Alanine methyl ester

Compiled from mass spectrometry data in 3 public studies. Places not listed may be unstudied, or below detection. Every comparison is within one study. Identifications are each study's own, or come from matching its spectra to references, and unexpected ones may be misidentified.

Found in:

glioblastoma cells (Homo sapiens) [1 study]
tumor-associated myeloid cells (Mus musculus) [1 study]
spleen (Mus musculus) [1 study]